== TGGT1_289680 (Ras-related protein Rab11), Toxoplasma gondii [A0A125YY15] ==

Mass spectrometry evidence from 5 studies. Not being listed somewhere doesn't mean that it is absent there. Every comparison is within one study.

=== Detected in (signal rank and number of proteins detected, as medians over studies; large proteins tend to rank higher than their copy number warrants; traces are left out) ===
* tachyzoites [#440 of 4400 (3 studies, 390 to 840)]
* cultured cells [#400 of 2600 (1 study)]

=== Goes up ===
* cultured human cells; Toxoplasma gondii infection vs uninfected: quantified only in infected (n=6)